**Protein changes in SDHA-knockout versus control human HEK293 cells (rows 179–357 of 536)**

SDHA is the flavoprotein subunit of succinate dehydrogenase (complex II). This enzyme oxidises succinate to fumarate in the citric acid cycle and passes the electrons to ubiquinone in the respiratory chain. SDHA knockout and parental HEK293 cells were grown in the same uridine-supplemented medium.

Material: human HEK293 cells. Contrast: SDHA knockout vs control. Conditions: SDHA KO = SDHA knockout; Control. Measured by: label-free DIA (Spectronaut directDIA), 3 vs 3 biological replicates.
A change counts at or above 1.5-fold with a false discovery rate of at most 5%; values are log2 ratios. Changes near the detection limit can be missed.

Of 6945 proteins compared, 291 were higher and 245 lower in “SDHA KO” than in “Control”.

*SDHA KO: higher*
gene name	accession	protein name	log2 fold change	consistent replicates
ANXA2	P07355	Annexin A2	+1.2	3/3
CPQ	Q9Y646	Carboxypeptidase Q	+1.2	3/3
KRT18	P05783	Keratin, type I cytoskeletal 18	+1.2	3/3
DOCK6	Q96HP0	Dedicator of cytokinesis protein 6	+1.2	3/3
GALNT16	Q8N428	Polypeptide N-acetylgalactosaminyltransferase 16	+1.2	3/3
RUNX1	Q01196	Runt-related transcription factor 1	+1.2	3/3
PALLD	Q8WX93	Palladin	+1.2	3/3
SORBS2	O94875	Sorbin and SH3 domain-containing protein 2	+1.2	3/3
LGALS8	O00214	Galectin-8	+1.1	3/3
S100A11	P31949	Protein S100-A11	+1.1	3/3
DHRS1	Q96LJ7	Dehydrogenase/reductase SDR family member 1	+1.1	3/3
GRB10	Q13322	Growth factor receptor-bound protein 10	+1.1	3/3
GPRC5A	Q8NFJ5	Retinoic acid-induced protein 3	+1.1	3/3
COL4A2	P08572	Collagen alpha-2(IV) chain	+1.1	3/3
ULBP2	Q9BZM5	UL16-binding protein 2	+1.1	3/3
DAB2	P98082	Disabled homolog 2	+1.1	3/3
ASNS	P08243	Asparagine synthetase [glutamine-hydrolyzing]	+1.1	3/3
TMEM35B	Q8NCS4	Transmembrane protein 35B	+1.1	3/3
CYP2S1	Q96SQ9	Cytochrome P450 2S1	+1.1	3/3
PLIN3	O60664	Perilipin-3	+1.0	3/3
ARID3B	Q8IVW6	AT-rich interactive domain-containing protein 3B	+1.0	3/3
APOBEC3F	Q8IUX4	DNA dC->dU-editing enzyme APOBEC-3F	+1.0	3/3
CGREF1	Q99674	Cell growth regulator with EF hand domain protein 1	+1.0	3/3
MYADM	Q96S97	Myeloid-associated differentiation marker	+1.0	3/3
MYL6	P60660	Myosin light polypeptide 6	+1.0	3/3
GPNMB	Q14956	Transmembrane glycoprotein NMB	+1.0	2/2
RASEF	Q8IZ41	Ras and EF-hand domain-containing protein	+1.0	3/3
ERAP2	Q6P179	Endoplasmic reticulum aminopeptidase 2	+1.0	3/3
GSN	P06396	Gelsolin	+1.0	3/3
SLC38A10	Q9HBR0	Solute carrier family 38 member 10	+1.0	3/3
DHODH	Q02127	Dihydroorotate dehydrogenase (quinone), mitochondrial	+1.0	3/3
ARSA	P15289	Arylsulfatase A	+1.0	3/3
TP53I11	O14683	Tumor protein p53-inducible protein 11	+1.0	3/3
PLOD2	O00469	Procollagen-lysine,2-oxoglutarate 5-dioxygenase 2	+1.0	3/3
MFSD1	Q9H3U5	Lysosomal dipeptide transporter MFSD1	+1.0	3/3
NIBAN1	Q9BZQ8	Protein Niban 1	+1.0	3/3
TAX1BP3	O14907	Tax1-binding protein 3	+1.0	3/3
GGT1	P19440	Glutathione hydrolase 1 proenzyme	+1.0	3/3
APOOL	Q6UXV4	MICOS complex subunit MIC27	+1.0	3/3
IFRD1	O00458	Interferon-related developmental regulator 1	+1.0	3/3
IQGAP3	Q86VI3	Ras GTPase-activating-like protein IQGAP3	+1.0	3/3
VPS39	Q96JC1	Vam6/Vps39-like protein	+1.0	2/2
MBNL2	Q5VZF2	Muscleblind-like protein 2	+1.0	3/3
GDAP1	Q8TB36	Ganglioside-induced differentiation-associated protein 1	+1.0	3/3
PDIA5	Q14554	Protein disulfide-isomerase A5	+1.0	3/3
EML2	O95834	Echinoderm microtubule-associated protein-like 2	+1.0	3/3
PROCR	Q9UNN8	Endothelial protein C receptor	+1.0	3/3
SPECC1	Q5M775	Cytospin-B	+1.0	3/3
SVIL	O95425	Supervillin	+1.0	3/3
SPARC	P09486	SPARC	+1.0	3/3
GPX8	Q8TED1	Probable glutathione peroxidase 8	+1.0	3/3
PPP1R12A	O14974	Protein phosphatase 1 regulatory subunit 12A	+0.9	3/3
HDAC5	Q9UQL6	Histone deacetylase 5	+0.9	3/3
ACTN4	O43707	Alpha-actinin-4	+0.9	3/3
GPX1	P07203	Glutathione peroxidase 1	+0.9	3/3
BCAM	P50895	Basal cell adhesion molecule	+0.9	3/3
ACAA2	P42765	3-ketoacyl-CoA thiolase, mitochondrial	+0.9	3/3
HMOX1	P09601	Heme oxygenase 1	+0.9	3/3
RFX5	P48382	DNA-binding protein RFX5	+0.9	3/3
IRF2BPL	Q9H1B7	Probable E3 ubiquitin-protein ligase IRF2BPL	+0.9	3/3
FAM83G	A6ND36	Protein FAM83G	+0.9	3/3
ARPC1B	O15143	Actin-related protein 2/3 complex subunit 1B	+0.9	3/3
KIAA1671	Q9BY89	Uncharacterized protein KIAA1671	+0.9	3/3
GAA	P10253	Lysosomal alpha-glucosidase	+0.9	3/3
ITGA1	P56199	Integrin alpha-1	+0.9	3/3
MCFD2	Q8NI22	Multiple coagulation factor deficiency protein 2	+0.9	3/3
GPX4	P36969	Phospholipid hydroperoxide glutathione peroxidase GPX4	+0.9	3/3
SYNGR1	O43759	Synaptogyrin-1	+0.9	3/3
LIMA1	Q9UHB6	LIM domain and actin-binding protein 1	+0.9	3/3
SCPEP1	Q9HB40	Retinoid-inducible serine carboxypeptidase	+0.9	3/3
NFIC	P08651	Nuclear factor 1 C-type	+0.9	3/3
QPCTL	Q9NXS2	Glutaminyl-peptide cyclotransferase-like protein	+0.9	3/3
FAM177A1	Q8N128	Protein FAM177A1	+0.9	3/3
SV2A	Q7L0J3	Synaptic vesicle glycoprotein 2A	+0.9	3/3
SH3KBP1	Q96B97	SH3 domain-containing kinase-binding protein 1	+0.9	3/3
ME1	P48163	NADP-dependent malic enzyme	+0.9	3/3
PPP1R9A	Q9ULJ8	Neurabin-1	+0.9	3/3
CTH	P32929	Cystathionine gamma-lyase	+0.9	3/3
FERMT2	Q96AC1	Fermitin family homolog 2	+0.9	3/3
PLOD3	O60568	Multifunctional procollagen lysine hydroxylase and glycosyltransferase LH3	+0.9	3/3
PURB	Q96QR8	Transcriptional regulator protein Pur-beta	+0.9	3/3
TSTD1	Q8NFU3	Thiosulfate:glutathione sulfurtransferase	+0.9	3/3
PHLDB3	Q6NSJ2	Pleckstrin homology-like domain family B member 3	+0.9	3/3
SLC25A24	Q6NUK1	Mitochondrial adenyl nucleotide antiporter SLC25A24	+0.8	3/3
PVR	P15151	Poliovirus receptor	+0.8	3/3
TMBIM1	Q969X1	Protein lifeguard 3	+0.8	3/3
MAFG	O15525	Transcription factor MafG	+0.8	3/3
MORC2	Q9Y6X9	ATPase MORC2	+0.8	3/3
GARS1	P41250	Glycine--tRNA ligase	+0.8	3/3
PPIC	P45877	Peptidyl-prolyl cis-trans isomerase C	+0.8	3/3

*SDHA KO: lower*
symbol	accession	name	log2 fold change	consistent replicates
KHDRBS3	O75525	KH domain-containing, RNA-binding, signal transduction-associated protein 3	-1.1	3/3
IRS4	O14654	Insulin receptor substrate 4	-1.1	3/3
APLP2	Q06481	Amyloid beta precursor like protein 2	-1.1	3/3
NDUFC1	O43677	NADH dehydrogenase [ubiquinone] 1 subunit C1, mitochondrial	-1.1	3/3
TTYH3	Q9C0H2	Protein tweety homolog 3	-1.1	3/3
NEU1	Q99519	Sialidase-1	-1.1	3/3
PRR3	P79522	Proline-rich protein 3	-1.1	3/3
ANAPC10	Q9UM13	Anaphase-promoting complex subunit 10	-1.1	2/2
SKP2	Q13309	S-phase kinase-associated protein 2	-1.1	3/3
LHFPL2	Q6ZUX7	LHFPL tetraspan subfamily member 2 protein	-1.0	2/2
NDUFA13	Q9P0J0	NADH dehydrogenase [ubiquinone] 1 alpha subcomplex subunit 13	-1.0	3/3
MT-ATP6	P00846	ATP synthase F(0) complex subunit a	-1.0	3/3
ITM2B	Q9Y287	Integral membrane protein 2B	-1.0	3/3
POU3F2	P20265	POU domain, class 3, transcription factor 2	-1.0	2/2
NDUFB5	O43674	NADH dehydrogenase [ubiquinone] 1 beta subcomplex subunit 5, mitochondrial	-1.0	3/3
ERAL1	O75616	GTPase Era, mitochondrial	-1.0	3/3
NDUFC2	O95298	NADH dehydrogenase [ubiquinone] 1 subunit C2	-1.0	3/3
KCTD12	Q96CX2	BTB/POZ domain-containing protein KCTD12	-1.0	3/3
FLVCR1	Q9Y5Y0	Choline/ethanolamine transporter FLVCR1	-1.0	3/3
NT5DC2	Q9H857	5'-nucleotidase domain-containing protein 2	-1.0	3/3
PIK3R1	P27986	Phosphatidylinositol 3-kinase regulatory subunit alpha	-1.0	3/3
RFTN1	Q14699	Raftlin	-1.0	3/3
THEM6	Q8WUY1	Protein THEM6	-1.0	3/3
FBXO28	Q9NVF7	F-box only protein 28	-1.0	3/3
TARBP1	Q13395	tRNA (guanosine(18)-2'-O)-methyltransferase TARBP1	-1.0	3/3
SCARB1	Q8WTV0	Scavenger receptor class B member 1	-1.0	3/3
SSNA1	O43805	Microtubule nucleation factor SSNA1	-1.0	3/3
NDUFA9	Q16795	NADH dehydrogenase [ubiquinone] 1 alpha subcomplex subunit 9, mitochondrial	-1.0	3/3
CCDC85C	A6NKD9	Coiled-coil domain-containing protein 85C	-1.0	3/3
SLC7A2	P52569	Cationic amino acid transporter 2	-1.0	3/3
CARS2	Q9HA77	Probable cysteine--tRNA ligase, mitochondrial	-1.0	3/3
GNG10	P50151	Guanine nucleotide-binding protein G(I)/G(S)/G(O) subunit gamma-10	-1.0	3/3
RNF169	Q8NCN4	E3 ubiquitin-protein ligase RNF169	-0.9	3/3
TGFBR1	P36897	TGF-beta receptor type-1	-0.9	3/3
ROBO1	Q9Y6N7	Roundabout homolog 1	-0.9	3/3
CD320	Q9NPF0	CD320 antigen	-0.9	3/3
IDI1	Q13907	Isopentenyl-diphosphate Delta-isomerase 1	-0.9	3/3
RNF149	Q8NC42	E3 ubiquitin-protein ligase RNF149	-0.9	3/3
MTO1	Q9Y2Z2	5-taurinomethyluridine-[tRNA] synthase subunit MTO1, mitochondrial	-0.9	3/3
NOL12	Q9UGY1	Nucleolar protein 12	-0.9	3/3
UQCC1	Q9NVA1	Ubiquinol-cytochrome c reductase complex assembly factor 1	-0.9	3/3
NDFIP2	Q9NV92	NEDD4 family-interacting protein 2	-0.9	3/3
UQCC2	Q9BRT2	Ubiquinol-cytochrome c reductase complex assembly factor 2	-0.9	3/3
DAG1	Q14118	Dystroglycan 1	-0.9	3/3
NCOA5	Q9HCD5	Nuclear receptor coactivator 5	-0.9	3/3
SDC2	P34741	Syndecan-2	-0.9	3/3
MT-ND5	P03915	NADH-ubiquinone oxidoreductase chain 5	-0.9	3/3
NDUFB10	O96000	NADH dehydrogenase [ubiquinone] 1 beta subcomplex subunit 10	-0.9	3/3
PLXNA2	O75051	Plexin-A2	-0.9	3/3
MT-ATP8	P03928	ATP synthase F(0) complex subunit 8	-0.9	2/2
DTL	Q9NZJ0	Denticleless protein homolog	-0.9	3/3
PC	P11498	Pyruvate carboxylase, mitochondrial	-0.9	3/3
C8orf82	Q6P1X6	UPF0598 protein C8orf82	-0.9	3/3
MALSU1	Q96EH3	Mitochondrial assembly of ribosomal large subunit protein 1	-0.9	3/3
GTPBP10	A4D1E9	GTP-binding protein 10	-0.9	3/3
NSD1	Q96L73	Histone-lysine N-methyltransferase, H3 lysine-36 specific	-0.9	3/3
PDE3B	Q13370	cGMP-inhibited 3',5'-cyclic phosphodiesterase 3B	-0.9	3/3
FAT1	Q14517	Protocadherin Fat 1	-0.9	2/2
SCAP	Q12770	Sterol regulatory element-binding protein cleavage-activating protein	-0.8	3/3
TIMM8B	Q9Y5J9	Mitochondrial import inner membrane translocase subunit Tim8 B	-0.8	3/3
ZBTB33	Q86T24	Transcriptional regulator Kaiso	-0.8	3/3
MPP1	Q00013	55 kDa erythrocyte membrane protein	-0.8	3/3
CAPN7	Q9Y6W3	Calpain-7	-0.8	3/3
NPAT	Q14207	Protein NPAT	-0.8	3/3
PCLAF	Q15004	PCNA-associated factor	-0.8	3/3
COQ5	Q5HYK3	2-methoxy-6-polyprenyl-1,4-benzoquinol methylase, mitochondrial	-0.8	3/3
RBM6	P78332	RNA-binding protein 6	-0.8	3/3
MSMO1	Q15800	Methylsterol monooxygenase 1	-0.8	3/3
NDUFA8	P51970	NADH dehydrogenase [ubiquinone] 1 alpha subcomplex subunit 8	-0.8	3/3
FLYWCH1	Q4VC44	FLYWCH-type zinc finger-containing protein 1	-0.8	3/3
MTERF3	Q96E29	Transcription termination factor 3, mitochondrial	-0.8	3/3
TSPAN6	O43657	Tetraspanin-6	-0.8	3/3
NSDHL	Q15738	Sterol-4-alpha-carboxylate 3-dehydrogenase, decarboxylating	-0.8	3/3
SFXN2	Q96NB2	Sideroflexin-2	-0.8	3/3
NKAPD1	Q6ZUT1	Uncharacterized protein NKAPD1	-0.8	3/3
TAX1BP1	Q86VP1	Tax1-binding protein 1	-0.8	3/3
C1orf52	Q8N6N3	UPF0690 protein C1orf52	-0.8	3/3
FADS1	O60427	Acyl-CoA (8-3)-desaturase	-0.8	3/3
GK	P32189	Glycerol kinase	-0.8	3/3
FAR1	Q8WVX9	Fatty acyl-CoA reductase 1	-0.8	3/3
NDUFA5	Q16718	NADH dehydrogenase [ubiquinone] 1 alpha subcomplex subunit 5	-0.8	3/3
HMGA1	P17096	High mobility group protein HMG-I/HMG-Y	-0.8	3/3
C2CD2	Q9Y426	C2 domain-containing protein 2	-0.8	3/3
CALCOCO2	Q13137	Calcium-binding and coiled-coil domain-containing protein 2	-0.8	3/3
SRSF8	Q9BRL6	Serine/arginine-rich splicing factor 8	-0.8	3/3
CCDC86	Q9H6F5	Coiled-coil domain-containing protein 86	-0.8	3/3
PYCR3	Q53H96	Pyrroline-5-carboxylate reductase 3	-0.8	3/3
NDUFS3	O75489	NADH dehydrogenase [ubiquinone] iron-sulfur protein 3, mitochondrial	-0.8	3/3
ATP5MJ	P56378	ATP synthase F(0) complex subunit j, mitochondrial	-0.8	3/3